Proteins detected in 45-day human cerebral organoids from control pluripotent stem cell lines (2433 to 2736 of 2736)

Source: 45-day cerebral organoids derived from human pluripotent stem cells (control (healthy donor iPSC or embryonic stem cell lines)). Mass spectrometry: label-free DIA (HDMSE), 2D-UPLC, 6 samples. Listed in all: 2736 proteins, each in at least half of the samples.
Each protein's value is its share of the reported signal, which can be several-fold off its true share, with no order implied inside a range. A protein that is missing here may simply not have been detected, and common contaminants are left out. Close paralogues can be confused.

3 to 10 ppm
{"gene": "ABCA2", "accession": "Q9BZC7", "name": "ATP-binding cassette sub-family A member 2"}
{"gene": "ABCA4", "accession": "P78363", "name": "Retinal-specific phospholipid-transporting ATPase ABCA4"}
{"gene": "ACACB", "accession": "O00763", "name": "Acetyl-CoA carboxylase 2"}
{"gene": "ACTR1B", "accession": "P42025", "name": "Beta-centractin"}
{"gene": "ACTR3B", "accession": "Q9P1U1", "name": "Actin-related protein 3B"}
{"gene": "ADAMTS18", "accession": "Q8TE60", "name": "A disintegrin and metalloproteinase with thrombospondin motifs 18"}
{"gene": "ADGB", "accession": "Q8N7X0", "name": "Androglobin"}
{"gene": "AGBL3", "accession": "Q8NEM8", "name": "Cytosolic carboxypeptidase 3"}
{"gene": "ANKRD36", "accession": "A6QL64", "name": "Ankyrin repeat domain-containing protein 36A"}
{"gene": "ANKRD36C", "accession": "Q5JPF3", "name": "Ankyrin repeat domain-containing protein 36C"}
{"gene": "AP1M1", "accession": "Q9BXS5", "name": "AP-1 complex subunit mu-1"}
{"gene": "ARID1B", "accession": "Q8NFD5", "name": "AT-rich interactive domain-containing protein 1B"}
{"gene": "ASB18", "accession": "Q6ZVZ8", "name": "Ankyrin repeat and SOCS box protein 18"}
{"gene": "ASB2", "accession": "Q96Q27", "name": "Ankyrin repeat and SOCS box protein 2"}
{"gene": "ATAD3B", "accession": "Q5T9A4", "name": "ATPase family AAA domain-containing protein 3B"}
{"gene": "ATAD3C", "accession": "Q5T2N8", "name": "ATPase family AAA domain-containing protein 3C"}
{"gene": "ATP13A1", "accession": "Q9HD20", "name": "Endoplasmic reticulum transmembrane helix translocase"}
{"gene": "ATP6V1B1", "accession": "P15313", "name": "V-type proton ATPase subunit B, kidney isoform"}
{"gene": "ATP6V1D", "accession": "Q9Y5K8", "name": "V-type proton ATPase subunit D"}
{"gene": "AVIL", "accession": "O75366", "name": "Advillin"}
{"gene": "BPIFC", "accession": "Q8NFQ6", "name": "BPI fold-containing family C protein"}
{"gene": "BPNT1", "accession": "O95861", "name": "3'(2'),5'-bisphosphate nucleotidase 1"}
{"gene": "BRCA2", "accession": "P51587", "name": "Breast cancer type 2 susceptibility protein"}
{"gene": "BRD10", "accession": "Q5HYC2", "name": "Uncharacterized bromodomain-containing protein 10"}
{"gene": "BRD2", "accession": "P25440", "name": "Bromodomain-containing protein 2"}
{"gene": "CAND2", "accession": "O75155", "name": "Cullin-associated NEDD8-dissociated protein 2"}
{"gene": "CCDC18", "accession": "Q5T9S5", "name": "Coiled-coil domain-containing protein 18"}
{"gene": "CD163", "accession": "Q86VB7", "name": "Scavenger receptor cysteine-rich type 1 protein M130"}
{"gene": "CDK1", "accession": "P06493", "name": "Cyclin-dependent kinase 1"}
{"gene": "CDK13", "accession": "Q14004", "name": "Cyclin-dependent kinase 13"}
{"gene": "CEMIP2", "accession": "Q9UHN6", "name": "Cell surface hyaluronidase CEMIP2"}
{"gene": "CFH", "accession": "P08603", "name": "Complement factor H"}
{"gene": "CHGA", "accession": "P10645", "name": "Chromogranin-A"}
{"gene": "CLGN", "accession": "O14967", "name": "Calmegin"}
{"gene": "CLN5", "accession": "O75503", "name": "Bis(monoacylglycero)phosphate synthase CLN5"}
{"gene": "CLNS1A", "accession": "P54105", "name": "Methylosome subunit pICln"}
{"gene": "CNN2", "accession": "Q99439", "name": "Calponin-2"}
{"gene": "COG4", "accession": "Q9H9E3", "name": "Conserved oligomeric Golgi complex subunit 4"}
{"gene": "COL6A2", "accession": "P12110", "name": "Collagen alpha-2(VI) chain"}
{"gene": "CPNE8", "accession": "Q86YQ8", "name": "Copine-8"}
{"gene": "CRYAA", "accession": "P02489", "name": "Alpha-crystallin A chain"}
{"gene": "CUL9", "accession": "Q8IWT3", "name": "Cullin-9"}
{"gene": "DAG1", "accession": "Q14118", "name": "Dystroglycan 1"}
{"gene": "DDX24", "accession": "Q9GZR7", "name": "ATP-dependent RNA helicase DDX24"}
{"gene": "DENR", "accession": "O43583", "name": "Density-regulated protein"}
{"gene": "DHX8", "accession": "Q14562", "name": "ATP-dependent RNA helicase DHX8"}
{"gene": "DLG5", "accession": "Q8TDM6", "name": "Disks large homolog 5"}
{"gene": "DLGAP4", "accession": "Q9Y2H0", "name": "Disks large-associated protein 4"}
{"gene": "DMXL1", "accession": "Q9Y485", "name": "DmX-like protein 1"}
{"gene": "DNAAF4", "accession": "Q8WXU2", "name": "Dynein axonemal assembly factor 4"}
{"gene": "DNM1", "accession": "Q05193", "name": "Dynamin-1"}
{"gene": "DNTTIP2", "accession": "Q5QJE6", "name": "Deoxynucleotidyltransferase terminal-interacting protein 2"}
{"gene": "DPYS", "accession": "Q14117", "name": "Dihydropyrimidinase"}
{"gene": "DYNLRB1/DYNLRB2", "accession": "Q9NP97", "name": "Dynein light chain roadblock-type 1"}
{"gene": "ECHDC1", "accession": "Q9NTX5", "name": "Ethylmalonyl-CoA decarboxylase"}
{"gene": "ECT2L", "accession": "Q008S8", "name": "Epithelial cell-transforming sequence 2 oncogene-like"}
{"gene": "EIF2S3B/EIF2S3", "accession": "Q2VIR3", "name": "Eukaryotic translation initiation factor 2 subunit 3B"}
{"gene": "EIF5", "accession": "P55010", "name": "Eukaryotic translation initiation factor 5"}
{"gene": "EVPL", "accession": "Q92817", "name": "Envoplakin"}
{"gene": "FABP3", "accession": "P05413", "name": "Fatty acid-binding protein, heart"}
{"gene": "FAM169A", "accession": "Q9Y6X4", "name": "Soluble lamin-associated protein of 75 kDa"}
{"gene": "FAM171A2", "accession": "A8MVW0", "name": "Protein FAM171A2"}
{"gene": "FAM47DP", "accession": "A6NHR8", "name": "Putative protein FAM47D"}
{"gene": "FAM98A", "accession": "Q8NCA5", "name": "Protein FAM98A"}
{"gene": "FBXO3", "accession": "Q9UK99", "name": "F-box only protein 3"}
{"gene": "FGD6", "accession": "Q6ZV73", "name": "FYVE, RhoGEF and PH domain-containing protein 6"}
{"gene": "FIBP", "accession": "O43427", "name": "Acidic fibroblast growth factor intracellular-binding protein"}
{"gene": "FN3K", "accession": "Q9H479", "name": "Fructosamine-3-kinase"}
{"gene": "FYN/YES1", "accession": "P06241", "name": "Tyrosine-protein kinase Fyn"}
{"gene": "GALE", "accession": "Q14376", "name": "UDP-glucose 4-epimerase"}
{"gene": "GALNT2", "accession": "Q10471", "name": "Polypeptide N-acetylgalactosaminyltransferase 2"}
{"gene": "GLB1", "accession": "P16278", "name": "Beta-galactosidase"}
{"gene": "GLYR1", "accession": "Q49A26", "name": "Cytokine-like nuclear factor N-PAC"}
{"gene": "GPX1", "accession": "P07203", "name": "Glutathione peroxidase 1"}
{"gene": "GRIK5", "accession": "Q16478", "name": "Glutamate receptor ionotropic, kainate 5"}
{"gene": "GSTM1/GSTM4", "accession": "P09488", "name": "Glutathione S-transferase Mu 1"}
{"gene": "HARS2", "accession": "P49590", "name": "Histidine--tRNA ligase, mitochondrial"}
{"gene": "HEBP1", "accession": "Q9NRV9", "name": "Heme-binding protein 1"}
{"gene": "HSPA12A", "accession": "O43301", "name": "Heat shock 70 kDa protein 12A"}
{"gene": "INSYN2A", "accession": "Q6ZSG2", "name": "Inhibitory synaptic factor 2A"}
{"gene": "ITCH", "accession": "Q96J02", "name": "E3 ubiquitin-protein ligase Itchy homolog"}
{"gene": "ITIH5", "accession": "Q86UX2", "name": "Inter-alpha-trypsin inhibitor heavy chain H5"}
{"gene": "ITPA", "accession": "Q9BY32", "name": "Inosine triphosphate pyrophosphatase"}
{"gene": "JMJD4", "accession": "Q9H9V9", "name": "2-oxoglutarate and iron-dependent oxygenase JMJD4"}
{"gene": "KIN", "accession": "O60870", "name": "DNA/RNA-binding protein KIN17"}
{"gene": "LAMB1", "accession": "P07942", "name": "Laminin subunit beta-1"}
{"gene": "LARS1", "accession": "Q9P2J5", "name": "Leucine--tRNA ligase, cytoplasmic"}
{"gene": "LDHAL6A", "accession": "Q6ZMR3", "name": "L-lactate dehydrogenase A-like 6A"}
{"gene": "LGALS1", "accession": "P09382", "name": "Galectin-1"}
{"gene": "LRRC7", "accession": "Q96NW7", "name": "Leucine-rich repeat-containing protein 7"}
{"gene": "LYPLAL1", "accession": "Q5VWZ2", "name": "Lysophospholipase-like protein 1"}
{"gene": "LZIC", "accession": "Q8WZA0", "name": "Protein LZIC"}
{"gene": "MAN2C1", "accession": "Q9NTJ4", "name": "Alpha-mannosidase 2C1"}
{"gene": "MAP2K4", "accession": "P45985", "name": "Dual specificity mitogen-activated protein kinase kinase 4"}
{"gene": "MAP3K10", "accession": "Q02779", "name": "Mitogen-activated protein kinase kinase kinase 10"}
{"gene": "MAP3K20", "accession": "Q9NYL2", "name": "Mitogen-activated protein kinase kinase kinase 20"}
{"gene": "MAPK4", "accession": "P31152", "name": "Mitogen-activated protein kinase 4"}
{"gene": "MAPK8/MAPK10", "accession": "P45983", "name": "Mitogen-activated protein kinase 8"}
{"gene": "MDC1", "accession": "Q14676", "name": "Mediator of DNA damage checkpoint protein 1"}
{"gene": "MIOS", "accession": "Q9NXC5", "name": "GATOR2 complex protein MIOS"}
{"gene": "MPHOSPH9", "accession": "Q99550", "name": "M-phase phosphoprotein 9"}
{"gene": "MTMR3", "accession": "Q13615", "name": "Phosphatidylinositol-3,5-bisphosphate 3-phosphatase MTMR3"}
{"gene": "MYH2", "accession": "Q9UKX2", "name": "Myosin-2"}
{"gene": "MYO5C", "accession": "Q9NQX4", "name": "Unconventional myosin-Vc"}
{"gene": "MYZAP", "accession": "P0CAP1", "name": "Myocardial zonula adherens protein"}
{"gene": "NCOA5", "accession": "Q9HCD5", "name": "Nuclear receptor coactivator 5"}
{"gene": "NDUFA12", "accession": "Q9UI09", "name": "NADH dehydrogenase [ubiquinone] 1 alpha subcomplex subunit 12"}
{"gene": "NDUFB4", "accession": "O95168", "name": "NADH dehydrogenase [ubiquinone] 1 beta subcomplex subunit 4"}
{"gene": "NDUFS8", "accession": "O00217", "name": "NADH dehydrogenase [ubiquinone] iron-sulfur protein 8, mitochondrial"}
{"gene": "NEBL", "accession": "O76041", "name": "Nebulette"}
{"gene": "NEDD8", "accession": "Q15843", "name": "Ubiquitin-like protein NEDD8"}
{"gene": "NELFCD", "accession": "Q8IXH7", "name": "Negative elongation factor C/D"}
{"gene": "NOMO1", "accession": "Q15155", "name": "BOS complex subunit NOMO1"}
{"gene": "NSMCE3", "accession": "Q96MG7", "name": "Non-structural maintenance of chromosomes element 3 homolog"}
{"gene": "NUDCD3", "accession": "Q8IVD9", "name": "NudC domain-containing protein 3"}
{"gene": "NUDT2", "accession": "P50583", "name": "Bis(5'-nucleosyl)-tetraphosphatase [asymmetrical]"}
{"gene": "NVL", "accession": "O15381", "name": "Nuclear valosin-containing protein-like"}
{"gene": "P3H1", "accession": "Q32P28", "name": "Prolyl 3-hydroxylase 1"}
{"gene": "PACS1", "accession": "Q6VY07", "name": "Phosphofurin acidic cluster sorting protein 1"}
{"gene": "PACSIN2", "accession": "Q9UNF0", "name": "Protein kinase C and casein kinase substrate in neurons protein 2"}
{"gene": "PANK2", "accession": "Q9BZ23", "name": "Pantothenate kinase 2, mitochondrial"}
{"gene": "PCLO/MROH2A/FAR1", "accession": "Q9Y6V0", "name": "Protein piccolo"}
{"gene": "PELP1", "accession": "Q8IZL8", "name": "Proline-, glutamic acid- and leucine-rich protein 1"}
{"gene": "PEX19", "accession": "P40855", "name": "Peroxisomal biogenesis factor 19"}
{"gene": "PGM5", "accession": "Q15124", "name": "Phosphoglucomutase-like protein 5"}
{"gene": "PGP", "accession": "A6NDG6", "name": "Glycerol-3-phosphate phosphatase"}
{"gene": "PHF20L1", "accession": "A8MW92", "name": "PHD finger protein 20-like protein 1"}
{"gene": "PIBF1", "accession": "Q8WXW3", "name": "Progesterone-induced-blocking factor 1"}
{"gene": "PIPSL", "accession": "A2A3N6", "name": "Putative PIP5K1A and PSMD4-like protein"}
{"gene": "PLCD1", "accession": "P51178", "name": "1-phosphatidylinositol 4,5-bisphosphate phosphodiesterase delta-1"}
{"gene": "POLG", "accession": "P54098", "name": "DNA polymerase subunit gamma-1"}
{"gene": "POLR3A", "accession": "O14802", "name": "DNA-directed RNA polymerase III subunit RPC1"}
{"gene": "POU3F2/POU3F3/POU5F1/…", "accession": "P20265", "name": "POU domain, class 3, transcription factor 2"}
{"gene": "PPIL4", "accession": "Q8WUA2", "name": "Peptidyl-prolyl cis-trans isomerase-like 4"}
{"gene": "PPP1R14B", "accession": "Q96C90", "name": "Protein phosphatase 1 regulatory subunit 14B"}
{"gene": "PSMD3", "accession": "O43242", "name": "26S proteasome non-ATPase regulatory subunit 3"}
{"gene": "PUM2", "accession": "Q8TB72", "name": "Pumilio homolog 2"}
{"gene": "RAD23A", "accession": "P54725", "name": "UV excision repair protein RAD23 homolog A"}
{"gene": "RANBP2/RGPD3/RGPD4", "accession": "P49792", "name": "E3 SUMO-protein ligase RanBP2"}
{"gene": "RBM8A", "accession": "Q9Y5S9", "name": "RNA-binding protein 8A"}
{"gene": "RCOR1", "accession": "Q9UKL0", "name": "REST corepressor 1"}
{"gene": "REST", "accession": "Q13127", "name": "RE1-silencing transcription factor"}
{"gene": "RNPEP", "accession": "Q9H4A4", "name": "Aminopeptidase B"}
{"gene": "RPS25", "accession": "P62851", "name": "Small ribosomal subunit protein eS25"}
{"gene": "RTN1", "accession": "Q16799", "name": "Reticulon-1"}
{"gene": "SCYL1", "accession": "Q96KG9", "name": "N-terminal kinase-like protein"}
{"gene": "SDF2", "accession": "Q99470", "name": "Stromal cell-derived factor 2"}
{"gene": "SEC61B", "accession": "P60468", "name": "Protein transport protein Sec61 subunit beta"}
{"gene": "SELENOH", "accession": "Q8IZQ5", "name": "Selenoprotein H"}
{"gene": "SEPTIN6", "accession": "Q14141", "name": "Septin-6"}
{"gene": "SF3A2", "accession": "Q15428", "name": "Splicing factor 3A subunit 2"}
{"gene": "SIPA1L3", "accession": "O60292", "name": "Signal-induced proliferation-associated 1-like protein 3"}
{"gene": "SIX3", "accession": "O95343", "name": "Homeobox protein SIX3"}
{"gene": "SLC44A2", "accession": "Q8IWA5", "name": "Choline transporter-like protein 2"}
{"gene": "SON", "accession": "P18583", "name": "Protein SON"}
{"gene": "SPIN1/SPIN3", "accession": "Q9Y657", "name": "Spindlin-1"}
{"gene": "SRI", "accession": "P30626", "name": "Sorcin"}
{"gene": "SRPRB", "accession": "Q9Y5M8", "name": "Signal recognition particle receptor subunit beta"}
{"gene": "SSBP3/SSBP2/SSBP4", "accession": "Q9BWW4", "name": "Single-stranded DNA-binding protein 3"}
{"gene": "STIMATE", "accession": "Q86TL2", "name": "Store-operated calcium entry regulator STIMATE"}
{"gene": "STK39", "accession": "Q9UEW8", "name": "STE20/SPS1-related proline-alanine-rich protein kinase"}
{"gene": "STK4/STK3", "accession": "Q13043", "name": "Serine/threonine-protein kinase 4"}
{"gene": "STOX2", "accession": "Q9P2F5", "name": "Storkhead-box protein 2"}
{"gene": "SUPT6H", "accession": "Q7KZ85", "name": "Transcription elongation factor SPT6"}
{"gene": "TASOR2", "accession": "Q5VWN6", "name": "Protein TASOR 2"}
{"gene": "TBC1D15", "accession": "Q8TC07", "name": "TBC1 domain family member 15"}
{"gene": "TBCC", "accession": "Q15814", "name": "Tubulin-specific chaperone C"}
{"gene": "TCF20", "accession": "Q9UGU0", "name": "Transcription factor 20"}
{"gene": "TFIP11", "accession": "Q9UBB9", "name": "Tuftelin-interacting protein 11"}
{"gene": "THOC1", "accession": "Q96FV9", "name": "THO complex subunit 1"}
{"gene": "TMEM179B", "accession": "Q7Z7N9", "name": "Transmembrane protein 179B"}
{"gene": "TNK2", "accession": "Q07912", "name": "Activated CDC42 kinase 1"}
{"gene": "TOM1L2", "accession": "Q6ZVM7", "name": "TOM1-like protein 2"}
{"gene": "TRIP12", "accession": "Q14669", "name": "E3 ubiquitin-protein ligase TRIP12"}
{"gene": "TRIP4", "accession": "Q15650", "name": "Activating signal cointegrator 1"}
{"gene": "TRPM7", "accession": "Q96QT4", "name": "Transient receptor potential cation channel subfamily M member 7"}
{"gene": "TRPV5", "accession": "Q9NQA5", "name": "Transient receptor potential cation channel subfamily V member 5"}
{"gene": "TSC22D4", "accession": "Q9Y3Q8", "name": "TSC22 domain family protein 4"}
{"gene": "TTC1", "accession": "Q99614", "name": "Tetratricopeptide repeat protein 1"}
{"gene": "TTLL13", "accession": "A6NNM8", "name": "Tubulin polyglutamylase TTLL13"}
{"gene": "TUBGCP6", "accession": "Q96RT7", "name": "Gamma-tubulin complex component 6"}
{"gene": "U2AF1L4", "accession": "Q8WU68", "name": "Splicing factor U2AF 26 kDa subunit"}
{"gene": "UBE2NL", "accession": "Q5JXB2", "name": "Putative ubiquitin-conjugating enzyme E2 N-like"}
{"gene": "USP32", "accession": "Q8NFA0", "name": "Ubiquitin carboxyl-terminal hydrolase 32"}
{"gene": "USP47", "accession": "Q96K76", "name": "Ubiquitin carboxyl-terminal hydrolase 47"}
{"gene": "VTI1B", "accession": "Q9UEU0", "name": "Vesicle transport through interaction with t-SNAREs homolog 1B"}
{"gene": "WDR35", "accession": "Q9P2L0", "name": "WD repeat-containing protein 35"}
{"gene": "ZGRF1", "accession": "Q86YA3", "name": "5'-3' DNA helicase ZGRF1"}
{"gene": "ZNF185", "accession": "O15231", "name": "Zinc finger protein 185"}
{"gene": "ZNF219", "accession": "Q9P2Y4", "name": "Zinc finger protein 219"}
{"gene": "ZNF512B", "accession": "Q96KM6", "name": "Zinc finger protein 512B"}
{"gene": "ZZEF1", "accession": "O43149", "name": "Zinc finger ZZ-type and EF-hand domain-containing protein 1"}

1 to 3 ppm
{"gene": "ABI2", "accession": "Q9NYB9", "protein_name": "Abl interactor 2"}
{"gene": "AKAP10", "accession": "O43572", "protein_name": "A-kinase anchor protein 10, mitochondrial"}
{"gene": "ALPL", "accession": "P05186", "protein_name": "Alkaline phosphatase, tissue-nonspecific isozyme"}
{"gene": "ARHGAP5", "accession": "Q13017", "protein_name": "Rho GTPase-activating protein 5"}
{"gene": "ARHGEF18", "accession": "Q6ZSZ5", "protein_name": "Rho guanine nucleotide exchange factor 18"}
{"gene": "ATP5F1D", "accession": "P30049", "protein_name": "ATP synthase F(1) complex subunit delta, mitochondrial"}
{"gene": "ATP6AP2", "accession": "O75787", "protein_name": "Renin receptor"}
{"gene": "CBX8", "accession": "Q9HC52", "protein_name": "Chromobox protein homolog 8"}
{"gene": "CD109", "accession": "Q6YHK3", "protein_name": "CD109 antigen"}
{"gene": "CIAPIN1", "accession": "Q6FI81", "protein_name": "Anamorsin"}
{"gene": "CLMN", "accession": "Q96JQ2", "protein_name": "Calmin"}
{"gene": "COASY", "accession": "Q13057", "protein_name": "Bifunctional coenzyme A synthase"}
{"gene": "DCTN6", "accession": "O00399", "protein_name": "Dynactin subunit 6"}
{"gene": "DIAPH1", "accession": "O60610", "protein_name": "Protein diaphanous homolog 1"}
{"gene": "DNA2", "accession": "P51530", "protein_name": "DNA replication ATP-dependent helicase/nuclease DNA2"}
{"gene": "DNAJC8", "accession": "O75937", "protein_name": "DnaJ homolog subfamily C member 8"}
{"gene": "FANCI", "accession": "Q9NVI1", "protein_name": "Fanconi anemia group I protein"}
{"gene": "FDXACB1", "accession": "Q9BRP7", "protein_name": "Ferredoxin-fold anticodon-binding domain-containing protein 1"}
{"gene": "GIT1", "accession": "Q9Y2X7", "protein_name": "ARF GTPase-activating protein GIT1"}
{"gene": "GPR179", "accession": "Q6PRD1", "protein_name": "Probable G-protein coupled receptor 179"}
{"gene": "HMGCL", "accession": "P35914", "protein_name": "Hydroxymethylglutaryl-CoA lyase, mitochondrial"}
{"gene": "HSD17B8", "accession": "Q92506", "protein_name": "(3R)-3-hydroxyacyl-CoA dehydrogenase"}
{"gene": "HSDL1", "accession": "Q3SXM5", "protein_name": "Inactive hydroxysteroid dehydrogenase-like protein 1"}
{"gene": "HSP90AB3P", "accession": "Q58FF7", "protein_name": "Putative heat shock protein HSP 90-beta-3"}
{"gene": "INTS15", "accession": "Q96N11", "protein_name": "Integrator complex subunit 15"}
{"gene": "KDM5A", "accession": "P29375", "protein_name": "Lysine-specific demethylase 5A"}
{"gene": "KRT20", "accession": "P35900", "protein_name": "Keratin, type I cytoskeletal 20"}
{"gene": "LAMA3", "accession": "Q16787", "protein_name": "Laminin subunit alpha-3"}
{"gene": "LIMCH1", "accession": "Q9UPQ0", "protein_name": "LIM and calponin homology domains-containing protein 1"}
{"gene": "LMCD1", "accession": "Q9NZU5", "protein_name": "LIM and cysteine-rich domains protein 1"}
{"gene": "LRRCC1", "accession": "Q9C099", "protein_name": "Leucine-rich repeat and coiled-coil domain-containing protein 1"}
{"gene": "MAP2K1", "accession": "Q02750", "protein_name": "Dual specificity mitogen-activated protein kinase kinase 1"}
{"gene": "MAP3K15", "accession": "Q6ZN16", "protein_name": "Mitogen-activated protein kinase kinase kinase 15"}
{"gene": "MAP7D2", "accession": "Q96T17", "protein_name": "MAP7 domain-containing protein 2"}
{"gene": "MIX23", "accession": "Q4VC31", "protein_name": "Protein MIX23"}
{"gene": "MYLK3", "accession": "Q32MK0", "protein_name": "Myosin light chain kinase 3"}
{"gene": "MYO5B", "accession": "Q9ULV0", "protein_name": "Unconventional myosin-Vb"}
{"gene": "NAV2", "accession": "Q8IVL1", "protein_name": "Neuron navigator 2"}
{"gene": "NOP14", "accession": "P78316", "protein_name": "Nucleolar protein 14"}
{"gene": "NRAP", "accession": "Q86VF7", "protein_name": "Nebulin-related-anchoring protein"}
{"gene": "OGFR", "accession": "Q9NZT2", "protein_name": "Opioid growth factor receptor"}
{"gene": "PCSK1N", "accession": "Q9UHG2", "protein_name": "ProSAAS"}
{"gene": "PDLIM3", "accession": "Q53GG5", "protein_name": "PDZ and LIM domain protein 3"}
{"gene": "PGM3", "accession": "O95394", "protein_name": "Phosphoacetylglucosamine mutase"}
{"gene": "PNKP", "accession": "Q96T60", "protein_name": "Bifunctional polynucleotide phosphatase/kinase"}
{"gene": "POTEB/POTEB3/POTEB2/…", "accession": "A0A0A6YYL3", "protein_name": "POTE ankyrin domain family member B"}
{"gene": "PRKAB2", "accession": "O43741", "protein_name": "5'-AMP-activated protein kinase subunit beta-2"}
{"gene": "PRKACB", "accession": "P22694", "protein_name": "cAMP-dependent protein kinase catalytic subunit beta"}
{"gene": "PTGFRN", "accession": "Q9P2B2", "protein_name": "Prostaglandin F2 receptor negative regulator"}
{"gene": "RAB11FIP1", "accession": "Q6WKZ4", "protein_name": "Rab11 family-interacting protein 1"}
{"gene": "RALYL", "accession": "Q86SE5", "protein_name": "RNA-binding Raly-like protein"}
{"gene": "RANBP6", "accession": "O60518", "protein_name": "Ran-binding protein 6"}
{"gene": "RANBP9", "accession": "Q96S59", "protein_name": "Ran-binding protein 9"}
{"gene": "RHPN2", "accession": "Q8IUC4", "protein_name": "Rhophilin-2"}
{"gene": "SCN1A", "accession": "P35498", "protein_name": "Sodium channel protein type 1 subunit alpha"}
{"gene": "SH3GLB2", "accession": "Q9NR46", "protein_name": "Endophilin-B2"}
{"gene": "ST3GAL4", "accession": "Q11206", "protein_name": "CMP-N-acetylneuraminate-beta-galactosamide-alpha-2,3-sialyltransferase 4"}
{"gene": "STARD9", "accession": "Q9P2P6", "protein_name": "StAR-related lipid transfer protein 9"}
{"gene": "STK10", "accession": "O94804", "protein_name": "Serine/threonine-protein kinase 10"}
{"gene": "SYT5", "accession": "O00445", "protein_name": "Synaptotagmin-5"}
{"gene": "TACC2", "accession": "O95359", "protein_name": "Transforming acidic coiled-coil-containing protein 2"}
{"gene": "TET3", "accession": "O43151", "protein_name": "Methylcytosine dioxygenase TET3"}
{"gene": "TEX15", "accession": "A0A1W2PS94", "protein_name": "Testis-expressed protein 15"}
{"gene": "THOC2", "accession": "Q8NI27", "protein_name": "THO complex subunit 2"}
{"gene": "TSN", "accession": "Q15631", "protein_name": "Translin"}
{"gene": "TTC6", "accession": "G3V435", "protein_name": "Tetratricopeptide repeat protein 6"}
{"gene": "TTYH2", "accession": "Q9BSA4", "protein_name": "Protein tweety homolog 2"}
{"gene": "TUT7", "accession": "Q5VYS8", "protein_name": "Terminal uridylyltransferase 7"}
{"gene": "UHRF1", "accession": "Q96T88", "protein_name": "E3 ubiquitin-protein ligase UHRF1"}
{"gene": "UTP14A", "accession": "Q9BVJ6", "protein_name": "U3 small nucleolar RNA-associated protein 14 homolog A"}
{"gene": "VASP", "accession": "P50552", "protein_name": "Vasodilator-stimulated phosphoprotein"}
{"gene": "VPS26A", "accession": "O75436", "protein_name": "Vacuolar protein sorting-associated protein 26A"}
{"gene": "VWF", "accession": "P04275", "protein_name": "von Willebrand factor"}
{"gene": "WDR37", "accession": "Q9Y2I8", "protein_name": "WD repeat-containing protein 37"}
{"gene": "WNK1", "accession": "Q9H4A3", "protein_name": "Serine/threonine-protein kinase WNK1"}
{"gene": "ZC3HAV1", "accession": "Q7Z2W4", "protein_name": "Zinc finger CCCH-type antiviral protein 1"}
{"gene": "ZW10", "accession": "O43264", "protein_name": "Centromere/kinetochore protein zw10 homolog"}

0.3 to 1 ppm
{"gene_name": "AKAP6", "accession": "Q13023", "protein": "A-kinase anchor protein 6"}
{"gene_name": "ATXN2", "accession": "Q99700", "protein": "Ataxin-2"}
{"gene_name": "AXDND1", "accession": "Q5T1B0", "protein": "Axonemal dynein light chain domain-containing protein 1"}
{"gene_name": "BAIAP2L1", "accession": "Q9UHR4", "protein": "BAR/IMD domain-containing adapter protein 2-like 1"}
{"gene_name": "CELF2", "accession": "O95319", "protein": "CUGBP Elav-like family member 2"}
{"gene_name": "CEP164", "accession": "Q9UPV0", "protein": "Centrosomal protein of 164 kDa"}
{"gene_name": "CUTA", "accession": "O60888", "protein": "Protein CutA"}
{"gene_name": "CYFIP2/CYFIP1", "accession": "Q96F07", "protein": "Cytoplasmic FMR1-interacting protein 2"}
{"gene_name": "HK3", "accession": "P52790", "protein": "Hexokinase-3"}
{"gene_name": "HSP90AA4P", "accession": "Q58FG1", "protein": "Putative heat shock protein HSP 90-alpha A4"}
{"gene_name": "LSS", "accession": "P48449", "protein": "Lanosterol synthase"}
{"gene_name": "MSH2", "accession": "P43246", "protein": "DNA mismatch repair protein Msh2"}
{"gene_name": "N4BP2", "accession": "Q86UW6", "protein": "NEDD4-binding protein 2"}
{"gene_name": "PBDC1", "accession": "Q9BVG4", "protein": "Protein PBDC1"}
{"gene_name": "PCBP4", "accession": "P57723", "protein": "Poly(rC)-binding protein 4"}
{"gene_name": "PDS5A", "accession": "Q29RF7", "protein": "Sister chromatid cohesion protein PDS5 homolog A"}
{"gene_name": "POLR2E", "accession": "P19388", "protein": "DNA-directed RNA polymerases I, II, and III subunit RPABC1"}
{"gene_name": "PPP2R5C", "accession": "Q13362", "protein": "Serine/threonine-protein phosphatase 2A 56 kDa regulatory subunit gamma isoform"}
{"gene_name": "PTOV1", "accession": "Q86YD1", "protein": "Prostate tumor-overexpressed gene 1 protein"}
{"gene_name": "RFC3", "accession": "P40938", "protein": "Replication factor C subunit 3"}
{"gene_name": "SMARCAL1", "accession": "Q9NZC9", "protein": "SWI/SNF-related matrix-associated actin-dependent regulator of chromatin subfamily A-like protein 1"}
{"gene_name": "TLN2", "accession": "Q9Y4G6", "protein": "Talin-2"}
{"gene_name": "TMEM263", "accession": "Q8WUH6", "protein": "Transmembrane protein 263"}
{"gene_name": "TMEM30A", "accession": "Q9NV96", "protein": "Cell cycle control protein 50A"}
{"gene_name": "TNNT2", "accession": "P45379", "protein": "Troponin T, cardiac muscle"}
{"gene_name": "TPX2", "accession": "Q9ULW0", "protein": "Targeting protein for Xklp2"}
{"gene_name": "TUBA4A", "accession": "P68366", "protein": "Tubulin alpha-4A chain"}
{"gene_name": "UBE4A", "accession": "Q14139", "protein": "Ubiquitin conjugation factor E4 A"}
{"gene_name": "WDR5/WDR5B", "accession": "P61964", "protein": "WD repeat-containing protein 5"}

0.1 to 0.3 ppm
{"symbol": "CLIP1", "protein_id": "P30622", "protein_name": "CAP-Gly domain-containing linker protein 1"}
{"symbol": "EFHC2", "protein_id": "Q5JST6", "protein_name": "EF-hand domain-containing family member C2"}
{"symbol": "NAA16", "protein_id": "Q6N069", "protein_name": "N-alpha-acetyltransferase 16, NatA auxiliary subunit"}

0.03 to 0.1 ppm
{"gene_name": "APRT", "accession": "P07741", "name": "Adenine phosphoribosyltransferase"}
{"gene_name": "CAPN1", "accession": "P07384", "name": "Calpain-1 catalytic subunit"}
{"gene_name": "CEBPZ", "accession": "Q03701", "name": "CCAAT/enhancer-binding protein zeta"}